**ftsH ATP-dependent zinc metalloprotease FtsH in Escherichia coli [P0AAI3]**

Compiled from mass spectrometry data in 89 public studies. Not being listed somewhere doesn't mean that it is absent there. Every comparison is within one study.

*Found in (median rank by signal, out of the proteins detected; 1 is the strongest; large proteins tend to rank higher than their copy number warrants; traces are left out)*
  cultured cells (Escherichia coli with Piromyces finnis): #81 of 1600 (1 study)
  cultured cells (Escherichia coli with Escherichia virus T7): #160 of 2700 (1 study)
  biofilm: #210 of 2100 (2 studies, 200 to 220)
  cultured cells: #190 of 1600 (71 studies, middle half 140 to 340)
  cultured cells (Escherichia coli with Eggerthella lenta): #250 of 1300 (1 study)
  cultured cells (Escherichia coli with Escherichia phage hildybeyeler): #450 of 2400 (1 study)
  adhered cells: #640 of 1000 (1 study)
  SNU-C5 cells (Homo sapiens with Escherichia coli): #4200 of 9100 (1 study)

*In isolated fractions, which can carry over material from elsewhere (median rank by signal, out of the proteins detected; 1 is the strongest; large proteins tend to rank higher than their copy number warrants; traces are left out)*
  cultured cells, membrane vesicles, gradient fraction 5: #2 of 2000 (1 study)
  cultured cells, membrane vesicles, gradient fraction 6: #5 of 2000 (1 study)
  cultured cells, membrane vesicles, gradient fraction 4: #5 of 2000 (1 study)
  cultured cells, membrane vesicles, gradient fraction 3: #5 of 1600 (1 study)
  cultured cells, membrane vesicles, gradient fraction 7: #9 of 2000 (1 study)
  cultured cells, membrane vesicles, gradient fraction 11: #15 of 1900 (1 study)
  cultured cells, Tris/SDS-soluble fraction: #9 of 650 (1 study)
  cultured cells, membranes: #16 of 1600 (2 studies, 9 to 22)
  cultured cells, membrane vesicles, gradient fraction 8: #29 of 2000 (1 study)
  cultured cells, inclusion bodies: #30 of 1100 (1 study)
  cultured cells, outer membrane: #24 of 400 (1 study)
  cultured cells, protein aggregates: #110 of 2400 (1 study)
  cultured cells, Tris/Triton X-100-soluble fraction: #64 of 820 (1 study)
  cultured cells, 50S ribosomal particles: #69 of 860 (1 study)
  cultured cells, 40S particles: #80 of 1000 (1 study)
  cultured cells, insoluble fraction: #120 of 1900 (3 studies)
  cultured cells, 30S ribosomal particles: #100 of 1000 (1 study)
  cultured cells, OOPS interphase: #130 of 1100 (1 study)
  cultured cells, 20S particles: #160 of 1100 (1 study)
  culture medium (Escherichia phage lambda with Escherichia coli): #380 of 1500 (1 study)
  cultured cells, soluble high molecular weight fraction: #550 of 1800 (1 study)

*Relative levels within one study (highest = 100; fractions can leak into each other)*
  fractions of cultured cells: membrane vesicles, gradient fraction 4 100, membrane vesicles, gradient fraction 3 78, membrane vesicles, gradient fraction 5 76, membrane vesicles, gradient fraction 6 59, down to membrane vesicles 25
  fractions of cultured cells: Tris/SDS-soluble fraction 100, Tris/Triton X-100-soluble fraction 31, Tris-soluble fraction 1

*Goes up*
  dnaKJ deletion vs wild type [Escherichia coli MG1655 cells grown in LB]: 2.6x (n=2)
  dnaKJ and lon deletion vs wild type [Escherichia coli MG1655 cells grown in LB]: 2.4x (n=2)
  editing-deficient IleRS vs wild-type IleRS, both with clpB deletion and norvaline added [Escherichia coli K-12 cells]: 1.5x (n=4)
  periplasmic hGH production (DsbA signal peptide) vs empty vector [Escherichia coli W3110 Δrha cells carrying a rhamnose-inducible expression vector, grown in LB]: 2.2x (n=3)
  periplasmic hGH production (Hbp signal peptide) vs empty vector [Escherichia coli W3110 Δrha cells carrying a rhamnose-inducible expression vector, grown in LB]: 2.2x (n=3)
  periplasmic hGH production (OmpA signal peptide) vs empty vector [Escherichia coli W3110 Δrha cells carrying a rhamnose-inducible expression vector, grown in LB]: 2.3x (n=3)
  periplasmic hGH production (PhoA signal peptide) vs empty vector [Escherichia coli W3110 Δrha cells carrying a rhamnose-inducible expression vector, grown in LB]: 1.8x (n=3)
  90 min outgrowth vs stationary phase (0 min) [Escherichia coli K-12 cells growing in LB]: 2.4x (n=2)
  sdsR deletion vs wild type [Escherichia coli K-12 MG1655 cells grown in Gutnick minimal medium and nitrogen-starved for 24 h]: 1.5x (n=3)
  nitroxoline-resistant mutant M10 vs wild type [Escherichia coli ATCC 25922 grown to early stationary phase in Mueller-Hinton broth]: 2.1x (n=4)
  lyophilized vs flash-frozen cell pellets before bead-beating [cultured Escherichia coli K-12 MG1655 cells grown in LB broth]: 3.3x (n=5)
  EPEC-0 infection (2 h) vs uninfected [human SNU-C5 colorectal cancer cells]: 7x (n=2)
  EPEC-1 infection (2 h) vs uninfected [human SNU-C5 colorectal cancer cells]: 35x (n=2)
  EPEC-2 infection (2 h) vs uninfected [human SNU-C5 colorectal cancer cells]: 29x (n=2)
  EPEC-1 TirAA infection (2 h) vs uninfected [human SNU-C5 colorectal cancer cells]: 42x (n=2)

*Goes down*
  40S particles vs 50S particles, both in rneΔMTS strain [40S particles from sucrose gradients of Escherichia coli K-12 cells vs 50S ribosomal particles from sucrose gradients of Escherichia coli K-12 cells]: 2.4x (n=4)
  hfq deletion vs wild type [Escherichia coli K-12 MG1655 cells grown in Gutnick minimal medium and nitrogen-starved for 24 h]: 1.5x (n=3)
  0.95 mM glyphosate from start (chronic) vs vehicle control [Escherichia coli K-12 MG1655 cultures in minimal medium]: 1.6x (n=3)
  strain LY177 vs strain BW25113, both in glucose [Escherichia coli cells grown in M9 minimal medium]: 1.7x (n=3)

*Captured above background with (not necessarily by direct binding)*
  His-tagged SecYEG pull-down vs untagged SecYEG control, without cross-linking [TALON pull-downs of membrane extracts from Escherichia coli BL21 cells overexpressing SecYEG]: 8.4x (n=4)
  His-tagged SecYEG pull-down vs untagged SecYEG control, both cross-linked with DSS [TALON pull-downs of membrane extracts from Escherichia coli BL21 cells overexpressing SecYEG]: 11x (n=4)
  PpiD-SPA pull-down vs control pull-down [anti-FLAG pull-downs of peptidisc-reconstituted membrane proteome from Escherichia coli K-12 cells]: 4.5x (n=6)
  SecY-SPA pull-down vs control pull-down [anti-FLAG pull-downs of peptidisc-reconstituted membrane proteome from Escherichia coli K-12 cells]: 8.3x (n=3)
  phosphohistidine analog probe pull-down vs methyl control probe pull-down [photoaffinity probe streptavidin pull-downs from Escherichia coli K-12 lysate]: 3.1x (n=3)

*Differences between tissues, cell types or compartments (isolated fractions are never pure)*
  Tris/Triton X-100-soluble fraction vs Tris-soluble fraction [Escherichia coli K-12 MG1655 cells grown in LB to early stationary phase]: 840x higher (n=3)
  Tris/SDS-soluble fraction vs Tris-soluble fraction [Escherichia coli K-12 MG1655 cells grown in LB to early stationary phase]: 1600x higher (n=3)